## Free fatty acids in serum of Tritrichomonas musculis-colonized C57BL/6 mice

Wild-type C57BL/6 mice on a chow diet were colonized with the commensal gut protozoan Tritrichomonas musculis for 7 days before serum was collected. Free fatty acids were extracted, methylated and measured by targeted GC-MS. Serum was included to see whether arachidonic acid released in the gut lumen also rises in the circulation.

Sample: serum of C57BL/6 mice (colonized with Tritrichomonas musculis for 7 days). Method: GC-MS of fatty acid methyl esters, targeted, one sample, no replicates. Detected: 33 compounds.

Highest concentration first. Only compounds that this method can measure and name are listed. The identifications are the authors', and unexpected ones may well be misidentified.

Rank,Compound
1,Linoleic acid
2,Palmitic acid
3,Oleic acid
4,Stearic acid
5,Arachidonic acid
6,Docosahexaenoic acid
7,Vaccenic acid
8,Palmitoleic acid
9,FA 18:3
10,Dihomo-gamma-linolenic acid
11,gamma-Linolenic acid
12,Eicosapentaenoic acid
13,Gondoic acid
14,Docosapentaenoic acid
15,Heptadecanoic acid
16,Myristic acid
17,Eicosadienoic acid
18,Adrenic acid
19,Behenic acid
20,Pentadecanoic acid
21,Erucic acid
22,Arachidic acid
23,Nonadecenoic acid
24,FA 17:1
25,Myristoleic acid
26,Brassidic acid
27,Lignoceric acid
28,Elaidic acid
29,Eicosatrienoic acid
30,Decanoic acid
31,Octanoic acid
32,Heneicosanoic acid
33,Lauric acid

Linoleic and palmitic acids lead, followed by oleic and stearic acids, then arachidonic and docosahexaenoic acids. This is a typical profile for circulating non-esterified fatty acids, which can shift with handling and clotting time.